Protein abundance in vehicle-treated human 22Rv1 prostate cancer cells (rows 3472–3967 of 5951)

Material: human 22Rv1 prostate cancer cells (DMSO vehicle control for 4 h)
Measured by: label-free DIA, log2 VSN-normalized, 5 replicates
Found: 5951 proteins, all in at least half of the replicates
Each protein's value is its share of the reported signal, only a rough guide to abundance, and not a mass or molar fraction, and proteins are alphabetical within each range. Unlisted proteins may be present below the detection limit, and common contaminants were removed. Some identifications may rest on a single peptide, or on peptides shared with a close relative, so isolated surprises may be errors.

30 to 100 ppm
ABCB8 (Mitochondrial potassium channel ATP-binding subunit); ABHD16A (Phosphatidylserine lipase ABHD16A); AEBP2 (Zinc finger protein AEBP2); AGTRAP (Type-1 angiotensin II receptor-associated protein); ALDH1A1 (Aldehyde dehydrogenase 1A1); ALDH1B1 (Aldehyde dehydrogenase X, mitochondrial); ALG10/ALG10B (Dol-P-Glc:Glc(2)Man(9)GlcNAc(2)-PP-Dol alpha-1,2-glucosyltransferase); ALG9 (Alpha-1,2-mannosyltransferase ALG9); ALKBH2 (DNA oxidative demethylase ALKBH2); ANKFY1 (Rabankyrin-5); ANKZF1 (tRNA endonuclease ANKZF1); ANXA2 (Annexin A2); AP1M1 (AP-1 complex subunit mu-1); ARAP1 (Arf-GAP with Rho-GAP domain, ANK repeat and PH domain-containing protein 1); ARFGAP1 (ADP-ribosylation factor GTPase-activating protein 1); ARIH1 (E3 ubiquitin-protein ligase ARIH1); ARIH2 (E3 ubiquitin-protein ligase ARIH2); ARMH3 (Armadillo-like helical domain-containing protein 3); ARSA (Arylsulfatase A); ASCC1 (Activating signal cointegrator 1 complex subunit 1); ASCC3 (Activating signal cointegrator 1 complex subunit 3); ASPSCR1 (Tether containing UBX domain for GLUT4); ATL2 (Atlastin-2); AUP1 (Lipid droplet-regulating VLDL assembly factor AUP1); B3GAT3 (Galactosylgalactosylxylosylprotein 3-beta-glucuronosyltransferase 3).
B3GLCT (Beta-1,3-glucosyltransferase); B4GALT3 (Beta-1,4-galactosyltransferase 3); BAG1 (BAG family molecular chaperone regulator 1); BCL7C (B-cell CLL/lymphoma 7 protein family member C); BPHL (Serine hydrolase BPHL); BRCC3 (Lys-63-specific deubiquitinase BRCC36); BRD2 (Bromodomain-containing protein 2); BRD7 (Bromodomain-containing protein 7); C1orf52 (UPF0690 protein C1orf52); C7orf25 (UPF0415 protein C7orf25); CANT1 (Soluble calcium-activated nucleotidase 1); CARD19 (Caspase recruitment domain-containing protein 19); CBX4 (E3 SUMO-protein ligase CBX4); CCNK (Cyclin-K); CD58 (Lymphocyte function-associated antigen 3); CDC23 (Cell division cycle protein 23 homolog); CDC27 (Cell division cycle protein 27 homolog); CDC34 (Ubiquitin-conjugating enzyme E2 R1); CDK7 (Cyclin-dependent kinase 7); CENPF (Centromere protein F); CEP131 (Centrosomal protein of 131 kDa); CHCHD4 (Mitochondrial intermembrane space import and assembly protein 40); CHID1 (Chitinase domain-containing protein 1); CLASP1 (CLIP-associating protein 1); CMSS1 (Protein CMSS1).
COG2 (Conserved oligomeric Golgi complex subunit 2); COMMD3 (COMM domain-containing protein 3); COMTD1 (Catechol O-methyltransferase domain-containing protein 1); COQ3 (Ubiquinone biosynthesis O-methyltransferase, mitochondrial); CPE (Carboxypeptidase E); CRLF3 (Cytokine receptor-like factor 3); CTDSPL2 (CTD small phosphatase-like protein 2); CUEDC2 (CUE domain-containing protein 2); CWF19L1 (CWF19-like protein 1); DAAM1 (Disheveled-associated activator of morphogenesis 1); DAG1 (Dystroglycan 1); DERL2 (Derlin-2); DHTKD1 (2-oxoadipate dehydrogenase complex component E1); DIPK2A (Divergent protein kinase domain 2A); DIS3L2 (DIS3-like exonuclease 2); DMAC2L (ATP synthase subunit s, mitochondrial); DNAJC21 (DnaJ homolog subfamily C member 21); DNMT3A (DNA (cytosine-5)-methyltransferase 3A); DOCK5 (Dedicator of cytokinesis protein 5); DTL (Denticleless protein homolog); DYM (Dymeclin); ECI2 (Enoyl-CoA delta isomerase 2); EED (Polycomb protein EED); EIF1AD (Probable RNA-binding protein EIF1AD); EIPR1 (EARP and GARP complex-interacting protein 1).
EMC8 (ER membrane protein complex subunit 8); EPB41 (Protein 4.1); ERCC6L (DNA excision repair protein ERCC-6-like); ERI1 (3'-5' exoribonuclease 1); ERICH1 (Glutamate-rich protein 1); EXD2 (Exonuclease 3'-5' domain-containing protein 2); FADS1 (Acyl-CoA (8-3)-desaturase); FAM118A (Protein FAM118A); FAM91A1 (Protein FAM91A1); FAR1 (Fatty acyl-CoA reductase 1); FARS2 (Phenylalanine--tRNA ligase, mitochondrial); FBXO3 (F-box only protein 3); FGD5 (FYVE, RhoGEF and PH domain-containing protein 5); FKBP14 (Peptidyl-prolyl cis-trans isomerase FKBP14); FKBP2 (Peptidyl-prolyl cis-trans isomerase FKBP2); FNBP4 (Formin-binding protein 4); FOXK2 (Forkhead box protein K2); FRYL (Protein furry homolog-like); FXN (Frataxin, mitochondrial); GALK2 (N-acetylgalactosamine kinase); GATB (Glutamyl-tRNA(Gln) amidotransferase subunit B, mitochondrial); GATC (Glutamyl-tRNA(Gln) amidotransferase subunit C, mitochondrial); GCFC2 (Intron Large complex component GCFC2); GCSH (Glycine cleavage system H protein, mitochondrial); GID8 (Glucose-induced degradation protein 8 homolog).
GLE1 (mRNA export factor GLE1); GNB1 (Guanine nucleotide-binding protein G(I)/G(S)/G(T) subunit beta-1); GOLGA4 (Golgin subfamily A member 4); GOLM2 (Protein GOLM2); GPALPP1 (GPALPP motifs-containing protein 1); GSDMD (Gasdermin-D); GSK3A (Glycogen synthase kinase-3 alpha); GTF2E1 (General transcription factor IIE subunit 1); GTPBP1 (GTP-binding protein 1); GUK1 (Guanylate kinase); H1-6 (Histone H1t); H2BK1 (Histone H2B type 2-K1); HAUS5 (HAUS augmin-like complex subunit 5); HDAC3 (Histone deacetylase 3); HDDC2 (5'-deoxynucleotidase HDDC2); HNRNPLL (Heterogeneous nuclear ribonucleoprotein L-like); HOOK3 (Protein Hook homolog 3); HPDL (4-hydroxyphenylpyruvate dioxygenase-like protein); HPS6 (BLOC-2 complex member HPS6); HRAS (GTPase HRas); HSD17B8 ((3R)-3-hydroxyacyl-CoA dehydrogenase); HSPA13 (Heat shock 70 kDa protein 13); ID1 (DNA-binding protein inhibitor ID-1); IER3IP1 (Immediate early response 3-interacting protein 1); IFT25 (Intraflagellar transport protein 25 homolog).
IMP4 (U3 small nucleolar ribonucleoprotein protein IMP4); INPPL1 (Phosphatidylinositol 3,4,5-trisphosphate 5-phosphatase 2); INTS14 (Integrator complex subunit 14); INTS7 (Integrator complex subunit 7); INTS9 (Integrator complex subunit 9); ISCA2 (Iron-sulfur cluster assembly 2 homolog, mitochondrial); ITGA2 (Integrin alpha-2); ITGA5 (Integrin alpha-5); ITGB5 (Integrin beta-5); ITPR3 (Inositol 1,4,5-trisphosphate-gated calcium channel ITPR3); KATNA1 (Katanin p60 ATPase-containing subunit A1); KBTBD11 (Kelch repeat and BTB domain-containing protein 11); KDSR (3-ketodihydrosphingosine reductase); KIF15 (Kinesin-like protein KIF15); KTN1 (Kinectin); LACTB (Serine beta-lactamase-like protein LACTB, mitochondrial); LAMTOR2 (Ragulator complex protein LAMTOR2); LCMT1 (Leucine carboxyl methyltransferase 1); LRSAM1 (E3 ubiquitin-protein ligase LRSAM1); LSM5 (U6 snRNA-associated Sm-like protein LSm5); LTBR (Tumor necrosis factor receptor superfamily member 3); LYPLA2 (Acyl-protein thioesterase 2); MACROD1 (ADP-ribose glycohydrolase MACROD1); MANBA (Beta-mannosidase); MAOB (Amine oxidase [flavin-containing] B).
MAP4K4 (Mitogen-activated protein kinase kinase kinase kinase 4); MAPK8 (Mitogen-activated protein kinase 8); MAPRE3 (Microtubule-associated protein RP/EB family member 3); MAVS (Mitochondrial antiviral-signaling protein); MBD1 (Methyl-CpG-binding domain protein 1); MBLAC2 (Acyl-coenzyme A thioesterase MBLAC2); MECR (Enoyl-[acyl-carrier-protein] reductase, mitochondrial); MED15 (Mediator of RNA polymerase II transcription subunit 15); MEPCE (7SK snRNA methylphosphate capping enzyme); MFSD1 (Lysosomal dipeptide transporter MFSD1); MMAA (Methylmalonic aciduria type A protein, mitochondrial); MOB4 (MOB-like protein phocein); MRPL57 (Large ribosomal subunit protein mL63); MRPS21 (Small ribosomal subunit protein bS21m); MRPS5 (Small ribosomal subunit protein uS5m); MTCL2 (Microtubule cross-linking factor 2); MTERF4 (Transcription termination factor 4, mitochondrial); MTFR2 (Mitochondrial fission regulator 2); MTOR (Serine/threonine-protein kinase mTOR); MYO19 (Unconventional myosin-XIX); MYO1E (Unconventional myosin-Ie); NAA16 (N-alpha-acetyltransferase 16, NatA auxiliary subunit); NAGA (Alpha-N-acetylgalactosaminidase); NCAPD3 (Condensin-2 complex subunit D3); NDC1 (Nucleoporin NDC1).
NDUFAB1 (Acyl carrier protein, mitochondrial); NF1 (Neurofibromin); NFIC (Nuclear factor 1 C-type); NFIX (Nuclear factor 1 X-type); NFKB1 (Nuclear factor NF-kappa-B p105 subunit); NKIRAS2 (NF-kappa-B inhibitor-interacting Ras-like protein 2); NOL7 (U3 small nucleolar RNA-associated protein NOL7); NPTN (Neuroplastin); NRBP1 (Nuclear receptor-binding protein); NSA2 (Ribosome biogenesis protein NSA2 homolog); NSUN4 (5-cytosine rRNA methyltransferase NSUN4); NTHL1 (Endonuclease III-like protein 1); NUP188 (Nucleoporin NUP188); NUSAP1 (Nucleolar and spindle-associated protein 1); OAS3 (2'-5'-oligoadenylate synthase 3); OPA3 (Optic atrophy 3 protein); OPLAH (5-oxoprolinase); ORC5 (Origin recognition complex subunit 5); OXR1 (Oxidation resistance protein 1); PARG (Poly(ADP-ribose) glycohydrolase); PARL (Presenilin-associated rhomboid-like protein, mitochondrial); PCLAF (PCNA-associated factor); PEX11B (Peroxisomal membrane protein 11B); PFKP (ATP-dependent 6-phosphofructokinase, platelet type); PIP4P1 (Type 1 phosphatidylinositol 4,5-bisphosphate 4-phosphatase).
PLCG1 (1-phosphatidylinositol 4,5-bisphosphate phosphodiesterase gamma-1); POLR2K (DNA-directed RNA polymerases I, II, and III subunit RPABC4); POLR3C (DNA-directed RNA polymerase III subunit RPC3); POLR3D (DNA-directed RNA polymerase III subunit RPC4); PPIL2 (RING-type E3 ubiquitin-protein ligase PPIL2); PPM1F (Protein phosphatase 1F); PPM1H (Protein phosphatase 1H); PPP1R8 (Nuclear inhibitor of protein phosphatase 1); PPP2R2D (Serine/threonine-protein phosphatase 2A 55 kDa regulatory subunit B delta isoform); PRC1 (Protein regulator of cytokinesis 1); PRKACA (cAMP-dependent protein kinase catalytic subunit alpha); PRRC2A (Protein PRRC2A); PRSS23 (Serine protease 23); PSME4 (Proteasome activator complex subunit 4); PTGR3 (Prostaglandin reductase 3); PUM1 (Pumilio homolog 1); PUS3 (tRNA pseudouridine(38/39) synthase); PYGL (Glycogen phosphorylase, liver form); PYGO2 (Pygopus homolog 2); PYROXD1 (Pyridine nucleotide-disulfide oxidoreductase domain-containing protein 1); RAB5B (Ras-related protein Rab-5B); RABGEF1 (Rab5 GDP/GTP exchange factor); RALGAPA1 (Ral GTPase-activating protein subunit alpha-1); RALGPS2 (Ras-specific guanine nucleotide-releasing factor RalGPS2); RBBP8 (DNA endonuclease RBBP8).
RBM45 (RNA-binding protein 45); RBM6 (RNA-binding protein 6); REEP4 (Receptor expression-enhancing protein 4); RETREG2 (Reticulophagy regulator 2); RHOF (Rho-related GTP-binding protein RhoF); RIOX1 (Ribosomal oxygenase 1); RNASEH2A (Ribonuclease H2 subunit A); RNASEH2C (Ribonuclease H2 subunit C); RPL35A (Large ribosomal subunit protein eL33); RUSF1 (RUS family member 1); SCAF1 (Splicing factor, arginine/serine-rich 19); SDHD (Succinate dehydrogenase [ubiquinone] cytochrome b small subunit, mitochondrial); SEC24D (Protein transport protein Sec24D); SERPINB5 (Serpin B5); SLC12A9 (Solute carrier family 12 member 9); SLC44A2 (Choline transporter-like protein 2); SMYD3 (Histone-lysine N-methyltransferase SMYD3); SP1 (Transcription factor Sp1); SPAG1 (Sperm-associated antigen 1); SPINT1 (Kunitz-type protease inhibitor 1); STAT5B (Signal transducer and activator of transcription 5B); STIM1 (Stromal interaction molecule 1); STK39 (STE20/SPS1-related proline-alanine-rich protein kinase); STRIP1 (Striatin-interacting protein 1); STX5 (Syntaxin-5).
STXBP1 (Syntaxin-binding protein 1); SUGP2 (SURP and G-patch domain-containing protein 2); SUMF1 (Formylglycine-generating enzyme); SUPT4H1 (Transcription elongation factor SPT4); TIMM8A (Mitochondrial import inner membrane translocase subunit Tim8 A); TMEM106B (Transmembrane protein 106B); TMEM161A (Transmembrane protein 161A); TMEM214 (Transmembrane protein 214); TMEM50A (Transmembrane protein 50A); TMX4 (Thioredoxin-related transmembrane protein 4); TOM1 (Target of Myb1 membrane trafficking protein); TOX4 (TOX high mobility group box family member 4); TPPP3 (Tubulin polymerization-promoting protein family member 3); TRAPPC11 (Trafficking protein particle complex subunit 11); TRAPPC8 (Trafficking protein particle complex subunit 8); TRIM59 (Tripartite motif-containing protein 59); TRUB1 (Pseudouridylate synthase TRUB1); TSEN15 (tRNA-splicing endonuclease subunit Sen15); TST (Thiosulfate sulfurtransferase); TTC1 (Tetratricopeptide repeat protein 1); TTC5 (Tetratricopeptide repeat protein 5); TUBGCP2 (Gamma-tubulin complex component 2); TUSC3 (Dolichyl-diphosphooligosaccharide--protein glycosyltransferase subunit TUSC3); TXNL4A (Thioredoxin-like protein 4A); UBAP1L (Ubiquitin-associated protein 1-like).
UBE2Z (Ubiquitin-conjugating enzyme E2 Z); UBE4A (Ubiquitin conjugation factor E4 A); UBR1 (E3 ubiquitin-protein ligase UBR1); USF2 (Upstream stimulatory factor 2); USP11 (Ubiquitin carboxyl-terminal hydrolase 11); VMP1 (Vacuole membrane protein 1); VPS13C (Intermembrane lipid transfer protein VPS13C); VPS50 (Syndetin); WDR33 (pre-mRNA 3' end processing protein WDR33); WDR41 (WD repeat-containing protein 41); XPO4 (Exportin-4); YTHDC2 (3'-5' RNA helicase YTHDC2); ZAN (Zonadhesin); ZC3HC1 (Zinc finger C3HC-type protein 1); ZFP91 (E3 ubiquitin-protein ligase ZFP91); ZFPL1 (Zinc finger protein-like 1); ZFYVE19 (Abscission/NoCut checkpoint regulator); ZNF768 (Zinc finger protein 768); ZNHIT2 (Zinc finger HIT domain-containing protein 2).

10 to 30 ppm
ABRACL (Costars family protein ABRACL); ABRAXAS2 (BRISC complex subunit Abraxas 2); ACP2 (Lysosomal acid phosphatase); ACTR10 (Actin-related protein 10); ADD1 (Alpha-adducin); ADISSP (Adipose-secreted signaling protein); AHCYL1 (S-adenosylhomocysteine hydrolase-like protein 1); ANKLE2 (Ankyrin repeat and LEM domain-containing protein 2); ARAF (Serine/threonine-protein kinase A-Raf).
ARFGEF2 (Brefeldin A-inhibited guanine nucleotide-exchange protein 2); ARHGAP5 (Rho GTPase-activating protein 5); ARHGEF5 (Rho guanine nucleotide exchange factor 5); ARRB2 (Beta-arrestin-2); ASF1A (Histone chaperone ASF1A); BCL2L1 (Bcl-2-like protein 1); BCL9L (B-cell CLL/lymphoma 9-like protein); BCOR (BCL-6 corepressor); BRMS1 (Breast cancer metastasis-suppressor 1).
BRPF3 (Bromodomain and PHD finger-containing protein 3); BSDC1 (BSD domain-containing protein 1); C19orf25 (UPF0449 protein C19orf25); CAMKK2 (Calcium/calmodulin-dependent protein kinase kinase 2); CARMIL2 (Capping protein, Arp2/3 and myosin-I linker protein 2); CASZ1 (Zinc finger protein castor homolog 1); CBX1 (Chromobox protein homolog 1); CCDC117 (Coiled-coil domain-containing protein 117); CCDC50 (Coiled-coil domain-containing protein 50).
CCDC59 (Thyroid transcription factor 1-associated protein 26); CD9 (CD9 antigen); CDC42BPG (Serine/threonine-protein kinase MRCK gamma); CDC42EP1 (Cdc42 effector protein 1); CDYL2 (Chromodomain Y-like protein 2); CENPC (Centromere protein C); CERS1 (Ceramide synthase 1); CHCHD6 (MICOS complex subunit MIC25); CHEK2 (Serine/threonine-protein kinase Chk2).
CHTOP (Chromatin target of PRMT1 protein); CHURC1 (Protein Churchill); CLN8 (Protein CLN8); COMMD4 (COMM domain-containing protein 4); CRAT (Carnitine O-acetyltransferase); CRYZ (Quinone oxidoreductase); CRYZL1 (Quinone oxidoreductase-like protein 1); DCTD (Deoxycytidylate deaminase); DHX29 (ATP-dependent RNA helicase DHX29).
DMAC2 (Distal membrane-arm assembly complex protein 2); DTWD2 (tRNA-uridine aminocarboxypropyltransferase 2); DUS1L (tRNA-dihydrouridine(16/17) synthase [NAD(P)(+)]-like); DYNLL1 (Dynein light chain 1, cytoplasmic); ECSIT (Evolutionarily conserved signaling intermediate in Toll pathway, mitochondrial); EP400 (E1A-binding protein p400); EXOC1 (Exocyst complex component 1); EXOSC7 (Exosome complex component RRP42); FAM8A1 (Protein FAM8A1).
FASTKD5 (FAST kinase domain-containing protein 5, mitochondrial); FBXO28 (F-box only protein 28); FDX1 (Adrenodoxin, mitochondrial); FHIT (Bis(5'-adenosyl)-triphosphatase); FITM2 (Acyl-coenzyme A diphosphatase FITM2); FOCAD (Focadhesin); GAMT (Guanidinoacetate N-methyltransferase); GATD1 (Glutamine amidotransferase-like class 1 domain-containing protein 1); GDAP2 (Ganglioside-induced differentiation-associated protein 2).
GET1 (Guided entry of tail-anchored proteins factor 1); GGPS1 (Geranylgeranyl pyrophosphate synthase); GLA (Alpha-galactosidase A); GNAO1 (Guanine nucleotide-binding protein G(o) subunit alpha); GNG10 (Guanine nucleotide-binding protein G(I)/G(S)/G(O) subunit gamma-10); GULP1 (PTB domain-containing engulfment adapter protein 1); HLCS (Biotin--protein ligase); HPGD (15-hydroxyprostaglandin dehydrogenase [NAD(+)]); HS2ST1 (Heparan sulfate 2-O-sulfotransferase 1).
HSCB (Iron-sulfur cluster co-chaperone protein HscB); ILK (Scaffold protein ILK); INIP (SOSS complex subunit C); IPO11 (Importin-11); KASH5 (Protein KASH5); KIAA2013 (Uncharacterized protein KIAA2013); KIF5A (Kinesin heavy chain isoform 5A); LGALS8 (Galectin-8); LIN37 (Protein lin-37 homolog).
MALT1 (Mucosa-associated lymphoid tissue lymphoma translocation protein 1); MAP1A (Microtubule-associated protein 1A); MBD2 (Methyl-CpG-binding domain protein 2); MDP1 (Magnesium-dependent phosphatase 1); MED14 (Mediator of RNA polymerase II transcription subunit 14); MED27 (Mediator of RNA polymerase II transcription subunit 27); MED4 (Mediator of RNA polymerase II transcription subunit 4); MFSD10 (Major facilitator superfamily domain-containing protein 10); MGA (MAX gene-associated protein).
MICOS13 (MICOS complex subunit MIC13); MOCS3 (Adenylyltransferase and sulfurtransferase MOCS3); MPG (DNA-3-methyladenine glycosylase); MPRIP (Myosin phosphatase Rho-interacting protein); MRM2 (rRNA methyltransferase 2, mitochondrial); MRPL55 (Large ribosomal subunit protein mL55); MSI1 (RNA-binding protein Musashi homolog 1); MTHFS (5-formyltetrahydrofolate cyclo-ligase); MVB12A (Multivesicular body subunit 12A).
MYO18B (Unconventional myosin-XVIIIb); NCAPG2 (Condensin-2 complex subunit G2); NCKIPSD (NCK-interacting protein with SH3 domain); NEDD4 (E3 ubiquitin-protein ligase NEDD4); NR2F6 (Nuclear receptor subfamily 2 group F member 6); NUDT9 (ADP-ribose pyrophosphatase, mitochondrial); NXF2 (Nuclear RNA export factor 2); OCLN (Occludin); OGFOD1 (Prolyl 3-hydroxylase OGFOD1).
OGFOD3 (2-oxoglutarate and iron-dependent oxygenase domain-containing protein 3); OSBPL3 (Oxysterol-binding protein-related protein 3); PAK1 (Serine/threonine-protein kinase PAK 1); PARS2 (Probable proline--tRNA ligase, mitochondrial); PEX1 (Peroxisomal ATPase PEX1); PI4KB (Phosphatidylinositol 4-kinase beta); PIP4K2B (Phosphatidylinositol 5-phosphate 4-kinase type-2 beta); PKN1 (Serine/threonine-protein kinase N1); PKP2 (Plakophilin-2).
PLA2G4A (Cytosolic phospholipase A2); PLK1 (Serine/threonine-protein kinase PLK1); PLPP6 (Polyisoprenoid diphosphate/phosphate phosphohydrolase PLPP6); POLB (DNA polymerase beta); POP4 (Ribonuclease P protein subunit p29); PPFIBP1 (Liprin-beta-1); PPHLN1 (Periphilin-1); PRUNE2 (Protein prune homolog 2); PRXL2A (Peroxiredoxin-like 2A).
PTK2 (Focal adhesion kinase 1); PTPMT1 (Phosphatidylglycerophosphatase and protein-tyrosine phosphatase 1); QPCTL (Glutaminyl-peptide cyclotransferase-like protein); RAB19 (Ras-related protein Rab-19); RABEPK (Rab9 effector protein with kelch motifs); RALBP1 (RalA-binding protein 1); RANBP6 (Ran-binding protein 6); RBM33 (RNA-binding protein 33); RBMX2 (RNA-binding motif protein, X-linked 2).
RCOR1 (REST corepressor 1); RDH10 (Retinol dehydrogenase 10); REPS1 (RalBP1-associated Eps domain-containing protein 1); RNF14 (E3 ubiquitin-protein ligase RNF14); ROBO1 (Roundabout homolog 1); RPAP1 (RNA polymerase II-associated protein 1); RPS6KA4 (Ribosomal protein S6 kinase alpha-4); RPS6KB2 (Ribosomal protein S6 kinase beta-2); RSF1 (Remodeling and spacing factor 1).
RTF2 (Replication termination factor 2); SARG (Specifically androgen-regulated gene protein); SCYL2 (SCY1-like protein 2); SF3A2 (Splicing factor 3A subunit 2); SH3GLB1 (Endophilin-B1); SLC38A1 (Sodium-coupled neutral amino acid symporter 1); SLC46A1 (Proton-coupled folate transporter); SMAD1 (Mothers against decapentaplegic homolog 1); SMPD4 (Sphingomyelin phosphodiesterase 4).
SNX4 (Sorting nexin-4); SPATA20 (Spermatogenesis-associated protein 20); SPTLC2 (Serine palmitoyltransferase 2); SQOR (Sulfide:quinone oxidoreductase, mitochondrial); STK24 (Serine/threonine-protein kinase 24); STX1A (Syntaxin-1A); SYNE2 (Nesprin-2); SYNRG (Synergin gamma); TACC1 (Transforming acidic coiled-coil-containing protein 1).
TACC2 (Transforming acidic coiled-coil-containing protein 2); TACO1 (Translational activator of cytochrome c oxidase 1); TARBP2 (RISC-loading complex subunit TARBP2); TBC1D17 (TBC1 domain family member 17); TBC1D24 (TBC1 domain family member 24); TBC1D5 (TBC1 domain family member 5); TBC1D9B (TBC1 domain family member 9B); TIGAR (Fructose-2,6-bisphosphatase TIGAR); TIMM10B (Mitochondrial import inner membrane translocase subunit Tim10 B).
TK2 (Thymidine kinase 2, mitochondrial); TMED8 (Protein TMED8); TMEM223 (Transmembrane protein 223); TMF1 (TATA element modulatory factor); TMT1B (Thiol S-methyltransferase TMT1B); TOLLIP (Toll-interacting protein); TOM1L2 (TOM1-like protein 2); TRIM47 (E3 ubiquitin-protein ligase TRIM47); TRMT61A (tRNA (adenine(58)-N(1))-methyltransferase catalytic subunit TRMT61A).
TRRAP (Transformation/transcription domain-associated protein); TSEN54 (tRNA-splicing endonuclease subunit Sen54); TUBA1C (Tubulin alpha-1C chain); TUBGCP4 (Gamma-tubulin complex component 4); TUT1 (Speckle targeted PIP5K1A-regulated poly(A) polymerase); TYSND1 (Peroxisomal leader peptide-processing protease); UQCRQ (Cytochrome b-c1 complex subunit 8); USP54 (Ubiquitin carboxyl-terminal hydrolase 54); VARS2 (Valine--tRNA ligase, mitochondrial).
VPS11 (Vacuolar protein sorting-associated protein 11 homolog); WAPL (Wings apart-like protein homolog); WARS2 (Tryptophan--tRNA ligase, mitochondrial); WBP4 (WW domain-binding protein 4); WDR46 (WD repeat-containing protein 46); WDR48 (WD repeat-containing protein 48); XPO5 (Exportin-5); YAP1 (Transcriptional coactivator YAP1); YES1 (Tyrosine-protein kinase Yes).
ZC3H4 (Zinc finger CCCH domain-containing protein 4); ZNF428 (Zinc finger protein 428); ZNG1C/ZNG1E/ZNG1A (Zinc-regulated GTPase metalloprotein activator 1C); ZWINT (Outer kinetochore KNL1 complex subunit ZWINT).